Os12g0189400, Os12g0189400 protein in Oryza sativa

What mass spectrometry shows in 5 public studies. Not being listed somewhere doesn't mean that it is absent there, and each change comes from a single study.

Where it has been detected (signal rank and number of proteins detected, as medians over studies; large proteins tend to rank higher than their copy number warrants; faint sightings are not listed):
leaf	#560 of 7800 (3 studies, 59 to 4500)
seedling	#820 of 4200 (1 study)

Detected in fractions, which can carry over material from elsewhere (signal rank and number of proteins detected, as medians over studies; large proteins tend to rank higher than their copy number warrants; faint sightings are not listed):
chloroplasts, membranes	#38 of 440 (1 study)